## YWHAB Tyrosine 3-monooxygenase/tryptophan 5-monooxygenase activation protein beta in Canis lupus

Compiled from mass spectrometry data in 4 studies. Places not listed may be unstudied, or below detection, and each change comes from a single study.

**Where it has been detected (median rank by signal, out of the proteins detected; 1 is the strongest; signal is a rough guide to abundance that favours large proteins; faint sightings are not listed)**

  mammary tumor  #710 of 2000 (1 study)
  cerebrospinal fluid  #630 of 1000 (1 study)

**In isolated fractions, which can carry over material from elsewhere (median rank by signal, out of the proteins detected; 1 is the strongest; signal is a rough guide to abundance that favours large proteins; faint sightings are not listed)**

  distal colon, mucus  #79 of 3600 (1 study)
  jejunum, mucus  #85 of 3500 (1 study)
  proximal colon, mucus  #89 of 3200 (1 study)
  ileum, mucus  #94 of 3100 (1 study)
  duodenum, mucus  #110 of 3300 (1 study)
  cecum, mucus  #130 of 2700 (1 study)
  MDCK cells, extracellular vesicles  #150 of 570 (1 study)
  cerebrospinal fluid, extracellular vesicles  #260 of 1300 (1 study)

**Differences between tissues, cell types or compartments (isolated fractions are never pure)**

  SEC fraction 3 (EV-enriched) vs intact CSF — pooled cerebrospinal fluid from dogs — 12-fold higher (n=3)
  SEC fraction 3 vs SEC fraction 5 — pooled cerebrospinal fluid from dogs — 17-fold higher (n=3)